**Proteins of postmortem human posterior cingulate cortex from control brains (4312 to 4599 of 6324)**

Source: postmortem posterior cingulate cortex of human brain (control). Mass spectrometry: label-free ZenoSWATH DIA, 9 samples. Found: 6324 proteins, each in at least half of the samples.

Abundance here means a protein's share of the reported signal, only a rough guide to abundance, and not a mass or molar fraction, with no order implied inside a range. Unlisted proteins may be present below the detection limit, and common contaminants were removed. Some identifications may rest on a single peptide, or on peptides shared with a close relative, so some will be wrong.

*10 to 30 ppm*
ABCA5 (Cholesterol transporter ABCA5); ABCD2 (ATP-binding cassette sub-family D member 2); ABL2 (Tyrosine-protein kinase ABL2); ACOX3 (Peroxisomal acyl-coenzyme A oxidase 3); ADGRB1 (Adhesion G protein-coupled receptor B1); ADGRB2 (Adhesion G protein-coupled receptor B2); ADGRG1 (Adhesion G-protein coupled receptor G1); ADPGK (ADP-dependent glucokinase); ALG2 (Alpha-1,3/1,6-mannosyltransferase ALG2); AMZ2 (Archaemetzincin-2); ANAPC7 (Anaphase-promoting complex subunit 7); ANGEL2 (Protein angel homolog 2); ANP32E (Acidic leucine-rich nuclear phosphoprotein 32 family member E); APLP2 (Amyloid beta precursor like protein 2); ARB2A (Cotranscriptional regulator ARB2A); ARMH3 (Armadillo-like helical domain-containing protein 3); ARVCF (Splicing regulator ARVCF); ATP2C1 (Calcium-transporting ATPase type 2C member 1); ATPAF2 (ATP synthase mitochondrial F1 complex assembly factor 2).
BACE1 (Beta-secretase 1); BAIAP3 (BAI1-associated protein 3); BBS2 (BBSome complex member BBS2); BLOC1S1 (Biogenesis of lysosome-related organelles complex 1 subunit 1); BNIP3 (BCL2/adenovirus E1B 19 kDa protein-interacting protein 3); BST2 (Bone marrow stromal antigen 2); C12orf57 (Protein C10); C18orf32 (UPF0729 protein C18orf32); CA11 (Carbonic anhydrase-related protein 11); CACHD1 (VWFA and cache domain-containing protein 1); CAMLG (Guided entry of tail-anchored proteins factor CAMLG); CAPN7 (Calpain-7); CAST (Calpastatin); CD109 (CD109 antigen); CD163 (Scavenger receptor cysteine-rich type 1 protein M130); CD209 (CD209 antigen); CD46 (Membrane cofactor protein); CDC16 (Cell division cycle protein 16 homolog); CDH18 (Cadherin-18).
CDH20 (Cadherin-20); CDK11B (Cyclin-dependent kinase 11B); CES1 (Liver carboxylesterase 1); CHCHD2 (Coiled-coil-helix-coiled-coil-helix domain-containing protein 2); CHML (Rab proteins geranylgeranyltransferase component A 2); CLEC16A (Protein CLEC16A); CLK2 (Dual specificity protein kinase CLK2); CLN8 (Protein CLN8); CLPTM1L (Lipid scramblase CLPTM1L); CMIP (C-Maf-inducing protein); CNNM3 (Metal transporter CNNM3); CNOT9 (CCR4-NOT transcription complex subunit 9); COG4 (Conserved oligomeric Golgi complex subunit 4); COG6 (Conserved oligomeric Golgi complex subunit 6); COL8A1 (Collagen alpha-1(VIII) chain); COMMD5 (COMM domain-containing protein 5); CORO6 (Coronin-6); CPS1 (Carbamoyl-phosphate synthase [ammonia], mitochondrial); CPSF3 (Cleavage and polyadenylation specificity factor subunit 3).
CPSF7 (Cleavage and polyadenylation specificity factor subunit 7); CPVL (Probable serine carboxypeptidase CPVL); CTDNEP1 (CTD nuclear envelope phosphatase 1); CTIF (CBP80/20-dependent translation initiation factor); CYGB (Cytoglobin); CYP51A1 (Lanosterol 14-alpha demethylase); DAPK3 (Death-associated protein kinase 3); DCTD (Deoxycytidylate deaminase); DDX3Y (ATP-dependent RNA helicase DDX3Y); DEK (Protein DEK); DHODH (Dihydroorotate dehydrogenase (quinone), mitochondrial); DIAPH2 (Protein diaphanous homolog 2); DIP2A (Disco-interacting protein 2 homolog A); DKC1 (H/ACA ribonucleoprotein complex subunit DKC1); DPP9 (Dipeptidyl peptidase 9); DYSF (Dysferlin); EFL1 (Elongation factor-like GTPase 1); EFNB2 (Ephrin-B2); EHBP1 (EH domain-binding protein 1).
EIF3J (Eukaryotic translation initiation factor 3 subunit J); ELMOD2 (ELMO domain-containing protein 2); EMC10 (ER membrane protein complex subunit 10); EPHA5 (Ephrin type-A receptor 5); EPHB3 (Ephrin type-B receptor 3); EXTL2 (Exostosin-like 2); FAM120B (Constitutive coactivator of peroxisome proliferator-activated receptor gamma); FAM234B (Protein FAM234B); FBLL1 (RNA 2'-O-methyltransferase FBLL1); FGD4 (FYVE, RhoGEF and PH domain-containing protein 4); FITM2 (Acyl-coenzyme A diphosphatase FITM2); FLAD1 (FAD synthase); FRMD4A (FERM domain-containing protein 4A); GABRA4 (Gamma-aminobutyric acid receptor subunit alpha-4); GALNT2 (Polypeptide N-acetylgalactosaminyltransferase 2); GALT (Galactose-1-phosphate uridylyltransferase); GAREM1 (GRB2-associated and regulator of MAPK protein 1); GBP1 (Guanylate-binding protein 1); GIT2 (ARF GTPase-activating protein GIT2).
HACD2 (Very-long-chain (3R)-3-hydroxyacyl-CoA dehydratase 2); HCN1 (Potassium/sodium hyperpolarization-activated cyclic nucleotide-gated channel 1); HDAC5 (Histone deacetylase 5); HDDC3 (Guanosine-3',5'-bis(diphosphate) 3'-pyrophosphohydrolase MESH1); HIKESHI (Protein Hikeshi); HLA-DRB1 (HLA class II histocompatibility antigen, DRB1 beta chain); HM13 (Signal peptide peptidase); HOMER2 (Homer protein homolog 2); HTR2A (5-hydroxytryptamine receptor 2A); ICA1L (Islet cell autoantigen 1-like protein); IER3IP1 (Immediate early response 3-interacting protein 1); IFIT1 (Antiviral innate immune response effector IFIT1); IFIT3 (Interferon-induced protein with tetratricopeptide repeats 3); IFIT5 (Interferon-induced protein with tetratricopeptide repeats 5); IFT25 (Intraflagellar transport protein 25 homolog); IGF1R (Insulin-like growth factor 1 receptor); IGHV3OR16-12 (Immunoglobulin heavy variable 3/OR16-12 (non-functional)); IL6ST (Interleukin-6 receptor subunit beta); INPP4B (Inositol polyphosphate 4-phosphatase type II).
INPP5F (Phosphatidylinositide phosphatase SAC2); IRF2BPL (Probable E3 ubiquitin-protein ligase IRF2BPL); ITGA1 (Integrin alpha-1); ITGAM (Integrin alpha-M); ITIH1 (Inter-alpha-trypsin inhibitor heavy chain H1); ITPR2 (Inositol 1,4,5-trisphosphate-gated calcium channel ITPR2); KANK2 (KN motif and ankyrin repeat domain-containing protein 2); KAZN (Kazrin); KCNA4 (Potassium voltage-gated channel subfamily A member 4); KCNB1 (Potassium voltage-gated channel subfamily B member 1); KCTD7 (BTB/POZ domain-containing protein KCTD7); KGD4 (Alpha-ketoglutarate dehydrogenase component 4); KIAA0319L (Dyslexia-associated protein KIAA0319-like protein); KIF21B (Kinesin-like protein KIF21B); KLHL42 (Kelch-like protein 42); KSR1 (Kinase suppressor of Ras 1); LBR (Delta(14)-sterol reductase LBR); LCLAT1 (Lysocardiolipin acyltransferase 1); LDAH (Lipid droplet-associated hydrolase).
LGALS8 (Galectin-8); LIAS (Lipoyl synthase, mitochondrial); LRFN5 (Leucine-rich repeat and fibronectin type-III domain-containing protein 5); LRIG1 (Leucine-rich repeats and immunoglobulin-like domains protein 1); LRRC4 (Leucine-rich repeat-containing protein 4); LRRC73 (Leucine-rich repeat-containing protein 73); LSM6 (U6 snRNA-associated Sm-like protein LSm6); LTF (Lactotransferrin); LYZ (Lysozyme C); MAEA (E3 ubiquitin-protein transferase MAEA); MAP3K10 (Mitogen-activated protein kinase kinase kinase 10); MARCHF5 (E3 ubiquitin-protein ligase MARCHF5); MARK3 (MAP/microtubule affinity-regulating kinase 3); MAVS (Mitochondrial antiviral-signaling protein); MB21D2 (Nucleotidyltransferase MB21D2); MIA3 (Transport and Golgi organization protein 1 homolog); MINDY3 (Ubiquitin carboxyl-terminal hydrolase MINDY-3); MIOS (GATOR2 complex protein MIOS); MOCS1 (Molybdenum cofactor biosynthesis protein 1).
MRGPRF (Mas-related G-protein coupled receptor member F); MRPL21 (Large ribosomal subunit protein bL21m); MRPL3 (Large ribosomal subunit protein uL3m); MRPL38 (Large ribosomal subunit protein mL38); MRPL9 (Large ribosomal subunit protein bL9m); MRPS6 (Small ribosomal subunit protein bS6m); MSRB2 (Methionine-R-sulfoxide reductase B2, mitochondrial); MSTO1 (Protein misato homolog 1); MT2A/MT1G/MT1X (Metallothionein-2); MTMR3 (Phosphatidylinositol-3,5-bisphosphate 3-phosphatase MTMR3); NAA50 (N-alpha-acetyltransferase 50); NACA4P (Putative nascent polypeptide-associated complex subunit alpha-like protein); NAGA (Alpha-N-acetylgalactosaminidase); NAT10 (RNA cytidine acetyltransferase); NME7 (Nucleoside diphosphate kinase homolog 7); NMT2 (Glycylpeptide N-tetradecanoyltransferase 2); NRP2 (Neuropilin-2); NTNG1 (Netrin-G1); NUDT18 (8-oxo-dGDP phosphatase NUDT18).
NUP107 (Nuclear pore complex protein Nup107); NUP214 (Nuclear pore complex protein Nup214); NUP98 (Nuclear pore complex protein Nup98-Nup96); OSBPL3 (Oxysterol-binding protein-related protein 3); PANX1 (Pannexin-1); PAXX (Protein PAXX); PBLD (Phenazine biosynthesis-like domain-containing protein); PCDH19 (Protocadherin-19); PDCD4 (Programmed cell death protein 4); PDE4A (3',5'-cyclic-AMP phosphodiesterase 4A); PDXDC1 (Pyridoxal-dependent decarboxylase domain-containing protein 1); PGAP4 (GPI-N-acetylgalactosamine transferase PGAP4); PIGU (GPI-anchor transamidase component PIGU); PIK3CB (Phosphatidylinositol 4,5-bisphosphate 3-kinase catalytic subunit beta isoform); PIKFYVE (1-phosphatidylinositol 3-phosphate 5-kinase); PIP5K1A (Phosphatidylinositol 4-phosphate 5-kinase type-1 alpha); PKP1 (Plakophilin-1); PKP2 (Plakophilin-2); PLCB3 (1-phosphatidylinositol 4,5-bisphosphate phosphodiesterase beta-3).
PLG (Plasminogen); PLS1 (Plastin-1); PNMA1 (Paraneoplastic antigen Ma1); PODXL2 (Podocalyxin-like protein 2); POLR2B (DNA-directed RNA polymerase II subunit RPB2); POLR2C (DNA-directed RNA polymerase II subunit RPB3); PPIG (Peptidyl-prolyl cis-trans isomerase G); PPM1J (Protein phosphatase 1J); PPP6R1 (Serine/threonine-protein phosphatase 6 regulatory subunit 1); PRPF4 (U4/U6 small nuclear ribonucleoprotein Prp4); PSEN1 (Presenilin-1); PSMD9 (26S proteasome non-ATPase regulatory subunit 9); PWP1 (Periodic tryptophan protein 1 homolog); QPCTL (Glutaminyl-peptide cyclotransferase-like protein); R3HDM2 (R3H domain-containing protein 2); RAB13 (Ras-related protein Rab-13); RAB34 (Ras-related protein Rab-34); RAD21 (Double-strand-break repair protein rad21 homolog); RAPGEF5 (Rap guanine nucleotide exchange factor 5).
RAPH1 (Ras-associated and pleckstrin homology domains-containing protein 1); RBM15 (RNA-binding protein 15); RBM25 (RNA-binding protein 25); RBP4 (Retinol-binding protein 4); RELL2 (RELT-like protein 2); RENBP (N-acylglucosamine 2-epimerase); RIGI (Antiviral innate immune response receptor RIG-I); RILPL1 (RILP-like protein 1); RINT1 (RAD50-interacting protein 1); RMC1 (Regulator of MON1-CCZ1 complex); RMND5A (E3 ubiquitin-protein transferase RMND5A); RNF214 (RING finger protein 214); RNF34 (E3 ubiquitin-protein ligase RNF34); ROCK1 (Rho-associated protein kinase 1); RPRD1A (Regulation of nuclear pre-mRNA domain-containing protein 1A); RPS10 (Small ribosomal subunit protein eS10); RPS24 (Small ribosomal subunit protein eS24); S1PR5 (Sphingosine 1-phosphate receptor 5); SASH1 (SAM and SH3 domain-containing protein 1).
SF3A2 (Splicing factor 3A subunit 2); SF3B2 (Splicing factor 3B subunit 2); SIM2 (Single-minded homolog 2); SLC12A9 (Solute carrier family 12 member 9); SLC13A5 (Na(+)/citrate cotransporter); SLC1A1 (Excitatory amino acid transporter 3); SLC33A1 (Acetyl-coenzyme A transporter 1); SLC38A1 (Sodium-coupled neutral amino acid symporter 1); SLC38A3 (Sodium-coupled neutral amino acid transporter 3); SLC4A8 (Electroneutral sodium bicarbonate exchanger 1); SLITRK1 (SLIT and NTRK-like protein 1); SLITRK5 (SLIT and NTRK-like protein 5); SMARCB1 (SWI/SNF-related matrix-associated actin-dependent regulator of chromatin subfamily B member 1); SORCS3 (VPS10 domain-containing receptor SorCS3); STAC2 (SH3 and cysteine-rich domain-containing protein 2); STAT6 (Signal transducer and activator of transcription 6); STAU1 (Double-stranded RNA-binding protein Staufen homolog 1); STAU2 (Double-stranded RNA-binding protein Staufen homolog 2); STMN3 (Stathmin-3).
STXBP2 (Syntaxin-binding protein 2); SURF1 (Surfeit locus protein 1); SVIL (Supervillin); TAOK3 (Serine/threonine-protein kinase TAO3); TBC1D22A (TBC1 domain family member 22A); TBC1D5 (TBC1 domain family member 5); TBC1D7 (TBC1 domain family member 7); TCF25 (Ribosome quality control complex subunit TCF25); TFCP2 (Alpha-globin transcription factor CP2); TLCD4 (TLC domain-containing protein 4); TMCC2 (Transmembrane and coiled-coil domains protein 2); TMEM126B (Complex I assembly factor TMEM126B, mitochondrial); TMEM147 (BOS complex subunit TMEM147); TMEM181 (Transmembrane protein 181); TMEM186 (Transmembrane protein 186); TMEM192 (Transmembrane protein 192); TMEM256 (Transmembrane protein 256); TNXB (Tenascin-X); TOR1A (Torsin-1A).
TOR1AIP2 (Torsin-1A-interacting protein 2); TPBG (Trophoblast glycoprotein); TPRKB (EKC/KEOPS complex subunit TPRKB); TRHDE (Thyrotropin-releasing hormone-degrading ectoenzyme); TRIM46 (Tripartite motif-containing protein 46); TSPAN33 (Tetraspanin-33); TTC19 (Tetratricopeptide repeat protein 19, mitochondrial); TUBGCP4 (Gamma-tubulin complex component 4); TYRO3 (Tyrosine-protein kinase receptor TYRO3); UBE2R2 (Ubiquitin-conjugating enzyme E2 R2); UCKL1 (Uridine-cytidine kinase-like 1); USP19 (Ubiquitin carboxyl-terminal hydrolase 19); VPS28 (Vacuolar protein sorting-associated protein 28 homolog); VTN (Vitronectin); WASHC2A (WASH complex subunit 2A); WDR11 (WD repeat-containing protein 11); XKR4 (XK-related protein 4); ZC3H7B (Zinc finger CCCH domain-containing protein 7B); ZDHHC20 (Palmitoyltransferase ZDHHC20).
ZDHHC6 (Palmitoyltransferase ZDHHC6); ZMIZ1 (Zinc finger MIZ domain-containing protein 1); ZYX (Zyxin).